== ygjR, Uncharacterized oxidoreductase YgjR in Escherichia coli ==

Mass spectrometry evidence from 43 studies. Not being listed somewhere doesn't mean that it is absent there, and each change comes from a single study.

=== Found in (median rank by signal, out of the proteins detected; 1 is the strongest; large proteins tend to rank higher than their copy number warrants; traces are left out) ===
• cultured cells	rank 900 of 2000 (32 studies, middle half 780 to 1000)
• cultured cells (Escherichia coli with Escherichia phage hildybeyeler)	rank 1000 of 2400 (1 study)
• biofilm	rank 990 of 2200 (2 studies, 680 to 1300)
• cultured cells (Escherichia coli with Piromyces finnis)	rank 1100 of 1600 (1 study)
• cultured cells (Escherichia coli with Escherichia virus T7)	rank 1800 of 2700 (1 study)

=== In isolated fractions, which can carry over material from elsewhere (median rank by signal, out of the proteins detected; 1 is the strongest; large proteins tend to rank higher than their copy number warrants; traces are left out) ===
• cultured cells, membrane vesicles	rank 450 of 1500 (1 study)
• cultured cells, membrane vesicles, gradient fraction 8	rank 580 of 2000 (1 study)

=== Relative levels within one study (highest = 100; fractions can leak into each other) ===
• fractions of cultured cells: membrane vesicles, gradient fraction 8 100, membrane vesicles 98, membrane vesicles, gradient fraction 11 91, membrane vesicles, gradient fraction 10 81, down to membrane vesicles, gradient fraction 3 39

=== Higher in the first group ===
• Escherichia coli K-12 DH5α cells grown in M9LB medium | early stationary phase vs exponential phase | 1.7x (n=3)

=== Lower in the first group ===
• Escherichia coli K-12 MG1655 cells | L31 deletion vs wild type | 3.5x (n=3)
• Escherichia coli MG1655 cultures | CP4-57 prophage deletion vs wild type, mid-log in LB | 1.6x (n=3)
• Escherichia coli W3110 Δrha cells carrying a rhamnose-inducible expression vector, grown in LB | periplasmic hGH production (Hbp signal peptide) vs empty vector | 1.7x (n=3)
• Escherichia coli K-12 cells growing in LB | 90 min outgrowth vs stationary phase (0 min) | quantified only in 0 min (n=2)
• extraintestinal pathogenic Escherichia coli strain UTI89 grown in LB to mid-log phase | miaA deletion vs wild type | quantified only in wild type (n=3)
• Escherichia coli K-12 MG1655 cells grown in Gutnick minimal medium and nitrogen-starved for 24 h | hfq deletion vs wild type | 1.7x (n=3)
• Escherichia coli ATCC 25922 grown to early stationary phase in Mueller-Hinton broth | nitroxoline-resistant mutant M10 vs wild type | 2.3x (n=4)
• Escherichia coli K-12 MG1655 cultures | lon E240K suppressor vs rnpA49 parent, both at 40 C | 1.8x (n=2)
• Escherichia coli ATCC 25922 cells grown in LB to early stationary phase | corramycin (0.125x MIC) vs DMSO | 1.7x (n=4)
• Escherichia coli BW25113 cells grown in M9 minimal medium | glucose plus casamino acids vs glucose only, wild type | 1.5x (n=3)
• Escherichia coli cells grown in M9 minimal medium | glucose plus casamino acids vs glucose only, strain LY177 | 1.5x (n=3)